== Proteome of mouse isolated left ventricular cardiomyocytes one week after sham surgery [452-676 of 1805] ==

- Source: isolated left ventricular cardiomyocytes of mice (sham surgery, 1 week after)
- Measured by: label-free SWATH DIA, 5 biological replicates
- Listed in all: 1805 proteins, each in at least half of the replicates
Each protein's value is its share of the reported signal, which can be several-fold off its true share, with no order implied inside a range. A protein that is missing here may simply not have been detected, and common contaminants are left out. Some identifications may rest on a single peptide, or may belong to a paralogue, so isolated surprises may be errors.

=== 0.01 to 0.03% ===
{"Gene": "Abcb10", "Description": "ATP-binding cassette sub-family B member 10, mitochondrial"}
{"Gene": "Abhd11", "Description": "Abhydrolase domain containing 11, isoform CRA_b (Protein ABHD11)"}
{"Gene": "Aco1", "Description": "Cytoplasmic aconitate hydratase"}
{"Gene": "Acot7", "Description": "Cytosolic acyl coenzyme A thioester hydrolase"}
{"Gene": "Acot9", "Description": "Acyl-coenzyme A thioesterase 9, mitochondrial"}
{"Gene": "Acsf2", "Description": "Medium-chain acyl-CoA ligase ACSF2, mitochondrial"}
{"Gene": "Acsf3", "Description": "Acyl-CoA synthetase family member 3, mitochondrial"}
{"Gene": "Acyp2", "Description": "Acylphosphatase-2"}
{"Gene": "Adhfe1", "Description": "Hydroxyacid-oxoacid transhydrogenase, mitochondrial"}
{"Gene": "Adk", "Description": "Adenosine kinase"}
{"Gene": "Agk", "Description": "Acylglycerol kinase, mitochondrial"}
{"Gene": "Agpat3", "Description": "1-acyl-sn-glycerol-3-phosphate acyltransferase gamma"}
{"Gene": "Ahcy", "Description": "Adenosylhomocysteinase"}
{"Gene": "Aldh1b1", "Description": "Aldehyde dehydrogenase X, mitochondrial"}
{"Gene": "Amacr", "Description": "Alpha-methylacyl-CoA racemase"}
{"Gene": "Ank2", "Description": "Ankyrin-2"}
{"Gene": "Anxa4", "Description": "Annexin A4"}
{"Gene": "Anxa7", "Description": "Annexin"}
{"Gene": "Ap2a2", "Description": "AP-2 complex subunit alpha-2"}
{"Gene": "Aqp1", "Description": "Aquaporin-1"}
{"Gene": "Arpc2", "Description": "Actin-related protein 2/3 complex subunit 2"}
{"Gene": "Arpc4", "Description": "Actin-related protein 2/3 complex subunit 4"}
{"Gene": "Asph", "Description": "Aspartate-beta-hydroxylase, isoform CRA_a (Aspartyl/asparaginyl beta-hydroxylase)"}
{"Gene": "Atic", "Description": "Bifunctional purine biosynthesis protein ATIC"}
{"Gene": "Atp5mg", "Description": "ATP synthase F(0) complex subunit g, mitochondrial"}
{"Gene": "Atpaf2", "Description": "ATP synthase mitochondrial F1 complex assembly factor 2"}
{"Gene": "Bphl", "Description": "Serine hydrolase BPHL"}
{"Gene": "Bsg", "Description": "Basigin (Basigin, isoform CRA_d)"}
{"Gene": "Cand1", "Description": "Cullin-associated NEDD8-dissociated protein 1"}
{"Gene": "Cand2", "Description": "Cullin-associated NEDD8-dissociated protein 2"}
{"Gene": "Capn2", "Description": "Calpain-2 catalytic subunit"}
{"Gene": "Cbr1", "Description": "Carbonyl reductase [NADPH] 1"}
{"Gene": "Ccdc141", "Description": "Coiled-coil domain-containing protein 141"}
{"Gene": "Cct5", "Description": "T-complex protein 1 subunit epsilon"}
{"Gene": "Ces1d", "Description": "Carboxylesterase 1D"}
{"Gene": "Clip1", "Description": "CAP-Gly domain-containing linker protein 1"}
{"Gene": "Clpp", "Description": "ATP-dependent Clp protease proteolytic subunit, mitochondrial"}
{"Gene": "Cluh", "Description": "Clustered mitochondria protein homolog"}
{"Gene": "Copa", "Description": "Coatomer subunit alpha"}
{"Gene": "Coq3", "Description": "Ubiquinone biosynthesis O-methyltransferase, mitochondrial"}
{"Gene": "Coq5", "Description": "2-methoxy-6-polyprenyl-1,4-benzoquinol methylase, mitochondrial"}
{"Gene": "Cox5a", "Description": "Cytochrome c oxidase subunit 5A, mitochondrial"}
{"Gene": "Cpox", "Description": "Oxygen-dependent coproporphyrinogen-III oxidase, mitochondrial"}
{"Gene": "Ctnnb1", "Description": "Catenin beta-1"}
{"Gene": "Ctsb", "Description": "Cathepsin B"}
{"Gene": "Cyb5r3", "Description": "NADH-cytochrome b5 reductase 3"}
{"Gene": "Dap3", "Description": "28S ribosomal protein S29, mitochondrial"}
{"Gene": "Ddb1", "Description": "DNA damage-binding protein 1"}
{"Gene": "Ddost", "Description": "Dolichyl-diphosphooligosaccharide--protein glycosyltransferase 48 kDa subunit"}
{"Gene": "Ddx1", "Description": "ATP-dependent RNA helicase DDX1"}
{"Gene": "Ddx39b", "Description": "Spliceosome RNA helicase Ddx39b"}
{"Gene": "Ddx3x", "Description": "ATP-dependent RNA helicase DDX3X"}
{"Gene": "Ddx5", "Description": "DEAD (Asp-Glu-Ala-Asp) box polypeptide 5 (MCG2872, isoform CRA_a) (Probable ATP-dependent RNA helicase DDX5)"}
{"Gene": "Dhrs7c", "Description": "Dehydrogenase/reductase SDR family member 7C"}
{"Gene": "Dnaja2", "Description": "DnaJ homolog subfamily A member 2"}
{"Gene": "Dnpep", "Description": "Aspartyl aminopeptidase"}
{"Gene": "Dpysl3", "Description": "Dihydropyrimidinase-related protein 3"}
{"Gene": "Dtna", "Description": "Dystrobrevin"}
{"Gene": "Dysf", "Description": "Dysferlin"}
{"Gene": "Eef1d", "Description": "Elongation factor 1-delta"}
{"Gene": "Eif3b", "Description": "Eukaryotic translation initiation factor 3 subunit B"}
{"Gene": "Eif3c", "Description": "Eukaryotic translation initiation factor 3 subunit C"}
{"Gene": "Eif3l", "Description": "Eukaryotic translation initiation factor 3 subunit L"}
{"Gene": "Eif4g1", "Description": "Eukaryotic translation initiation factor 4 gamma 1"}
{"Gene": "Eprs1", "Description": "Bifunctional glutamate/proline--tRNA ligase"}
{"Gene": "Esd", "Description": "S-formylglutathione hydrolase (EC 3.1.2.12)"}
{"Gene": "Fabp5", "Description": "Fatty acid-binding protein 5"}
{"Gene": "Fahd2a", "Description": "Oxaloacetate tautomerase Fahd2a, mitochondrial"}
{"Gene": "Fech", "Description": "Ferrochelatase, mitochondrial"}
{"Gene": "Fermt2", "Description": "Fermitin family homolog 2"}
{"Gene": "Fkbp1a", "Description": "Peptidyl-prolyl cis-trans isomerase FKBP1A"}
{"Gene": "Fkbp3", "Description": "Peptidyl-prolyl cis-trans isomerase FKBP3"}
{"Gene": "Flna", "Description": "Filamin, alpha (Filamin-A)"}
{"Gene": "Gars1", "Description": "Glycine--tRNA ligase"}
{"Gene": "Gbe1", "Description": "1,4-alpha-glucan-branching enzyme"}
{"Gene": "Gfm2", "Description": "Ribosome-releasing factor 2, mitochondrial"}
{"Gene": "Gja1", "Description": "Gap junction alpha-1 protein"}
{"Gene": "Gm10260", "Description": "Predicted gene 10260"}
{"Gene": "Gpd2", "Description": "Glycerol-3-phosphate dehydrogenase (EC 1.1.5.3)"}
{"Gene": "Gpx4", "Description": "Glutathione peroxidase"}
{"Gene": "Gsto1", "Description": "Glutathione S-transferase omega-1"}
{"Gene": "Gstz1", "Description": "Glutathione transferase zeta 1 (Maleylacetoacetate isomerase), isoform CRA_c (Maleylacetoacetate isomerase)"}
{"Gene": "Hars1", "Description": "Histidine--tRNA ligase, cytoplasmic"}
{"Gene": "Hdhd2", "Description": "Haloacid dehalogenase-like hydrolase domain-containing protein 2"}
{"Gene": "Hmgcl", "Description": "Hydroxymethylglutaryl-CoA lyase, mitochondrial"}
{"Gene": "Hnrnpd", "Description": "Heterogeneous nuclear ribonucleoprotein D, isoform CRA_b (Heterogeneous nuclear ribonucleoprotein D0)"}
{"Gene": "Hnrnpk", "Description": "Heterogeneous nuclear ribonucleoprotein K"}
{"Gene": "Hspa12b", "Description": "Heat shock 70 kDa protein 12B"}
{"Gene": "Hspb2", "Description": "Heat shock protein beta-2"}
{"Gene": "Htra2", "Description": "Serine protease HTRA2, mitochondrial"}
{"Gene": "Idh1", "Description": "Isocitrate dehydrogenase [NADP] cytoplasmic"}
{"Gene": "Impa1", "Description": "Inositol-1-monophosphatase (EC 3.1.3.25)"}
{"Gene": "Ipo5", "Description": "Importin-5"}
{"Gene": "Isca2", "Description": "Iron-sulfur cluster assembly 2 homolog, mitochondrial"}
{"Gene": "Kars", "Description": "Lysine--tRNA ligase (EC 6.1.1.6) (Lysyl-tRNA synthetase)"}
{"Gene": "Klhl41", "Description": "Kelch-like protein 41"}
{"Gene": "Lars2", "Description": "Probable leucine--tRNA ligase, mitochondrial"}
{"Gene": "Lman2", "Description": "Vesicular integral-membrane protein VIP36"}
{"Gene": "Lnpep", "Description": "Leucyl-cystinyl aminopeptidase"}
{"Gene": "Lpl", "Description": "Lipoprotein lipase"}
{"Gene": "Lta4h", "Description": "Leukotriene A-4 hydrolase"}
{"Gene": "Mcee", "Description": "Methylmalonyl-CoA epimerase, mitochondrial"}
{"Gene": "Me3", "Description": "NADP-dependent malic enzyme, mitochondrial"}
{"Gene": "Mecr", "Description": "Enoyl-[acyl-carrier-protein] reductase, mitochondrial"}
{"Gene": "Mpi", "Description": "Mannose-6-phosphate isomerase"}
{"Gene": "Mrpl15", "Description": "Large ribosomal subunit protein uL15m"}
{"Gene": "Msn", "Description": "Moesin"}
{"Gene": "Mtch1", "Description": "Mitochondrial carrier homolog 1"}
{"Gene": "Myadm", "Description": "Myeloid-associated differentiation marker"}
{"Gene": "Myo1c", "Description": "Unconventional myosin-Ic"}
{"Gene": "Naxd", "Description": "ATP-dependent (S)-NAD(P)H-hydrate dehydratase (EC 4.2.1.93) (ATP-dependent NAD(P)HX dehydratase) (Carbohydrate kinase domain-containing protein)"}
{"Gene": "Ndufa1", "Description": "NADH dehydrogenase [ubiquinone] 1 alpha subcomplex subunit 1"}
{"Gene": "Ndufaf4", "Description": "NADH dehydrogenase [ubiquinone] 1 alpha subcomplex assembly factor 4"}
{"Gene": "Ndufb1", "Description": "NADH dehydrogenase [ubiquinone] 1 beta subcomplex subunit 1"}
{"Gene": "Nedd4", "Description": "E3 ubiquitin-protein ligase NEDD4"}
{"Gene": "Nit2", "Description": "Omega-amidase NIT2"}
{"Gene": "Ociad1", "Description": "OCIA domain-containing protein 1"}
{"Gene": "Opa3", "Description": "Optic atrophy 3 protein homolog"}
{"Gene": "Osbp", "Description": "Oxysterol-binding protein 1"}
{"Gene": "Otub1", "Description": "Ubiquitin thioesterase OTUB1"}
{"Gene": "Oxnad1", "Description": "Oxidoreductase NAD-binding domain-containing protein 1"}
{"Gene": "Park7", "Description": "Protein/nucleic acid deglycase DJ-1"}
{"Gene": "Pcbp1", "Description": "Poly(rC)-binding protein 1"}
{"Gene": "Pdcd6ip", "Description": "Programmed cell death 6-interacting protein"}
{"Gene": "Pdhx", "Description": "Pyruvate dehydrogenase protein X component, mitochondrial"}
{"Gene": "Pdk4", "Description": "[Pyruvate dehydrogenase (acetyl-transferring)] kinase isozyme 4, mitochondrial"}
{"Gene": "Pdlim1", "Description": "PDZ and LIM domain protein 1"}
{"Gene": "Pdpr", "Description": "Pyruvate dehydrogenase phosphatase regulatory subunit, mitochondrial"}
{"Gene": "Pfkl", "Description": "ATP-dependent 6-phosphofructokinase, liver type"}
{"Gene": "Pfkp", "Description": "ATP-dependent 6-phosphofructokinase (ATP-PFK) (Phosphofructokinase) (EC 2.7.1.11) (Phosphohexokinase)"}
{"Gene": "Pgd", "Description": "6-phosphogluconate dehydrogenase, decarboxylating"}
{"Gene": "Pitrm1", "Description": "Presequence protease, mitochondrial"}
{"Gene": "Plec", "Description": "Plectin"}
{"Gene": "Plpbp", "Description": "Pyridoxal phosphate homeostasis protein"}
{"Gene": "Pmpcb", "Description": "Mitochondrial-processing peptidase subunit beta"}
{"Gene": "Poldip2", "Description": "Polymerase delta-interacting protein 2"}
{"Gene": "Ppif", "Description": "Peptidyl-prolyl cis-trans isomerase F, mitochondrial"}
{"Gene": "Prep", "Description": "Prolyl endopeptidase"}
{"Gene": "Prxl2b", "Description": "Prostamide/prostaglandin F synthase"}
{"Gene": "Psma1", "Description": "Proteasome subunit alpha type-1"}
{"Gene": "Psma6", "Description": "Proteasome subunit alpha type-6"}
{"Gene": "Psmb1", "Description": "Proteasome subunit beta type-1"}
{"Gene": "Psmb2", "Description": "Proteasome subunit beta type-2"}
{"Gene": "Psmc1", "Description": "26S proteasome regulatory subunit 4"}
{"Gene": "Psmc6", "Description": "26S proteasome regulatory subunit 10B"}
{"Gene": "Psmd1", "Description": "26S proteasome non-ATPase regulatory subunit 1"}
{"Gene": "Psmd12", "Description": "26S proteasome non-ATPase regulatory subunit 12"}
{"Gene": "Psmd2", "Description": "26S proteasome non-ATPase regulatory subunit 2"}
{"Gene": "Psmd6", "Description": "26S proteasome non-ATPase regulatory subunit 6"}
{"Gene": "Ptcd3", "Description": "Small ribosomal subunit protein mS39"}
{"Gene": "Qars", "Description": "Glutamine--tRNA ligase"}
{"Gene": "Rab1b", "Description": "Ras-related protein Rab-1B"}
{"Gene": "Rab21", "Description": "Ras-related protein Rab-21"}
{"Gene": "Rac1", "Description": "RAS-related C3 botulinum substrate 1, isoform CRA_a (Ras-related C3 botulinum toxin substrate 1)"}
{"Gene": "Rars1", "Description": "Arginine--tRNA ligase, cytoplasmic"}
{"Gene": "Rdh14", "Description": "Retinol dehydrogenase 14"}
{"Gene": "Rnh1", "Description": "Ribonuclease inhibitor"}
{"Gene": "Romo1", "Description": "Reactive oxygen species modulator 1"}
{"Gene": "Rpl10a", "Description": "Ribosomal protein"}
{"Gene": "Rpl13a", "Description": "Large ribosomal subunit protein uL13"}
{"Gene": "Rpl14", "Description": "Large ribosomal subunit protein eL14"}
{"Gene": "Rpl15", "Description": "Large ribosomal subunit protein eL15"}
{"Gene": "Rpl17", "Description": "Large ribosomal subunit protein uL22"}
{"Gene": "Rpl22", "Description": "Large ribosomal subunit protein eL22"}
{"Gene": "Rpl24", "Description": "Large ribosomal subunit protein eL24"}
{"Gene": "Rpl26", "Description": "60S ribosomal protein L26"}
{"Gene": "Rpl27a", "Description": "Large ribosomal subunit protein uL15"}
{"Gene": "Rpl30", "Description": "60S ribosomal protein L30"}
{"Gene": "Rpl9-ps6", "Description": "Ribosomal protein L9, pseudogene 6"}
{"Gene": "Rplp0", "Description": "Large ribosomal subunit protein uL10"}
{"Gene": "Rpn1", "Description": "Dolichyl-diphosphooligosaccharide--protein glycosyltransferase subunit 1"}
{"Gene": "Rps15a", "Description": "40S ribosomal protein S15a"}
{"Gene": "Rps2", "Description": "Small ribosomal subunit protein uS5"}
{"Gene": "Rps20", "Description": "Small ribosomal subunit protein uS10"}
{"Gene": "Rps5", "Description": "Small ribosomal subunit protein uS7"}
{"Gene": "Rps6", "Description": "Small ribosomal subunit protein eS6"}
{"Gene": "Sar1a", "Description": "GTP-binding protein SAR1a (SAR1 gene homolog A (S. cerevisiae)) (SAR1 gene homolog A (S. cerevisiae), isoform CRA_b)"}
{"Gene": "Sccpdh", "Description": "Saccharopine dehydrogenase-like oxidoreductase"}
{"Gene": "Sdr39u1", "Description": "Epimerase family protein SDR39U1"}
{"Gene": "Sept2", "Description": "Septin-2"}
{"Gene": "Serhl", "Description": "Serine hydrolase-like protein"}
{"Gene": "Sgcd", "Description": "Delta-sarcoglycan"}
{"Gene": "Shmt2", "Description": "Serine hydroxymethyltransferase, mitochondrial"}
{"Gene": "Sirt3", "Description": "NAD-dependent protein deacetylase sirtuin-3"}
{"Gene": "Slc25a42", "Description": "Mitochondrial coenzyme A transporter SLC25A42"}
{"Gene": "Snd1", "Description": "Staphylococcal nuclease domain-containing protein 1"}
{"Gene": "Snta1", "Description": "Alpha-1-syntrophin"}
{"Gene": "Speg", "Description": "Striated muscle-specific serine/threonine-protein kinase"}
{"Gene": "Spryd4", "Description": "SPRY domain-containing protein 4"}
{"Gene": "St13", "Description": "Hsc70-interacting protein"}
{"Gene": "Suox", "Description": "Sulfite oxidase, mitochondrial"}
{"Gene": "Supv3l1", "Description": "ATP-dependent RNA helicase SUPV3L1, mitochondrial"}
{"Gene": "Syncrip", "Description": "Heterogeneous nuclear ribonucleoprotein Q"}
{"Gene": "Tagln", "Description": "Transgelin"}
{"Gene": "Taldo1", "Description": "Transaldolase (EC 2.2.1.2)"}
{"Gene": "Tcap", "Description": "Telethonin"}
{"Gene": "Tcp1", "Description": "T-complex protein 1 subunit alpha"}
{"Gene": "Tfrc", "Description": "Transferrin receptor protein 1"}
{"Gene": "Tha1", "Description": "L-threonine aldolase (Threonine aldolase 1)"}
{"Gene": "Tln2", "Description": "Talin-2"}
{"Gene": "Tmem14c", "Description": "Transmembrane protein 14C"}
{"Gene": "Tmem38a", "Description": "Trimeric intracellular cation channel type A"}
{"Gene": "Tmem65", "Description": "Transmembrane protein 65"}
{"Gene": "Tmod1", "Description": "Tropomodulin-1"}
{"Gene": "Tpp2", "Description": "Tripeptidyl-peptidase 2"}
{"Gene": "Ttc38", "Description": "Tetratricopeptide repeat protein 38"}
{"Gene": "Tuba8", "Description": "Tubulin alpha-8 chain"}
{"Gene": "Twf2", "Description": "Twinfilin-2"}
{"Gene": "Txn", "Description": "Thioredoxin"}
{"Gene": "Txn2", "Description": "Thioredoxin, mitochondrial"}
{"Gene": "Uqcr10", "Description": "Cytochrome b-c1 complex subunit 9"}
{"Gene": "Usp5", "Description": "Ubiquitin carboxyl-terminal hydrolase (EC 3.4.19.12)"}
{"Gene": "Vapb", "Description": "Vesicle-associated membrane protein, associated protein B and C (Vesicle-associated membrane protein-associated protein B)"}
{"Gene": "Wars1", "Description": "Tryptophan--tRNA ligase, cytoplasmic"}
{"Gene": "Xdh", "Description": "Xanthine dehydrogenase/oxidase"}

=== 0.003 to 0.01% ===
{"Id": "Ablim1", "Name": "Actin-binding LIM protein 1"}
{"Id": "Acacb", "Name": "Acetyl-CoA carboxylase 2"}
{"Id": "Ak4", "Name": "Adenylate kinase 4, mitochondrial"}
{"Id": "Cpt1a", "Name": "Carnitine O-palmitoyltransferase 1, liver isoform"}
{"Id": "Glo1", "Name": "Lactoylglutathione lyase"}
{"Id": "Oxsm", "Name": "3-oxoacyl-[acyl-carrier-protein] synthase, mitochondrial"}
{"Id": "Ppp2ca", "Name": "Serine/threonine-protein phosphatase 2A catalytic subunit alpha isoform"}
{"Id": "Q8VE95", "Name": "UPF0598 protein C8orf82 homolog"}
{"Id": "Rpl10", "Name": "60S ribosomal protein L10 (Ribosomal protein 10)"}
{"Id": "Rpl18a", "Name": "60S ribosomal protein L18a"}